# Metabolites identified in mouse jejunum

Mice received a single intraperitoneal dose of ampicillin, vancomycin or saline and were dissected one or six days later. Jejunum, the middle part of the small intestine where most nutrient absorption happens, was sampled along with its luminal contents, extracted in methanol and analysed by positive-mode LC-MS/MS. All conditions are pooled.

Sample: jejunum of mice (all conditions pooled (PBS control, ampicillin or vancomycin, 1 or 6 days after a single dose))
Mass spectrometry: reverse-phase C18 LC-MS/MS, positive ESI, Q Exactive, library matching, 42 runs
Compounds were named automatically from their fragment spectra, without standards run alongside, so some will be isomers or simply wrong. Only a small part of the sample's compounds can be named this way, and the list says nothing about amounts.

Glycerophosphocholine: identified in 41 of 42 runs; Asp-Phe: identified in 36 of 42 runs; Glycyl-phenylalanine: identified in 31 of 42 runs; Diferuloylputrescine: identified in 22 of 42 runs; Serylphenylalanine: identified in 22 of 42 runs; N6-Succinyladenosine: identified in 20 of 42 runs; Cholic acid: identified in 19 of 42 runs; Thr-Phe: identified in 17 of 42 runs; Valylphenylalanine: identified in 16 of 42 runs.
Glycocholic acid: identified in 12 of 42 runs; Phosphocholine: identified in 12 of 42 runs; Methionine: identified in 10 of 42 runs; Val-Trp: identified in 10 of 42 runs; Pantothenic acid: identified in 9 of 42 runs; Lumichrome: identified in 8 of 42 runs; Feruloylputrescine: identified in 7 of 42 runs; Spermine: identified in 7 of 42 runs; Asparaginyl-phenylalanine: identified in 6 of 42 runs.
Ergothioneine: identified in 6 of 42 runs; Riboflavin: identified in 6 of 42 runs; Met-Phe: identified in 5 of 42 runs; Pro-Val: identified in 5 of 42 runs; Uric acid: identified in 5 of 42 runs; Fructosyl-lysine: identified in 4 of 42 runs; Gly-Tyr: identified in 3 of 42 runs; Phenylalanyl-tryptophan: identified in 3 of 42 runs; Tryptophan: identified in 3 of 42 runs.

Dipeptides such as Asp-Phe, Gly-Phe, Ser-Phe and Val-Trp are common, as expected where dietary protein is being digested and absorbed. The bile acids cholic acid and glycocholic acid are also present. Fructosyl-lysine is a Maillard product that typically comes from heat-processed feed.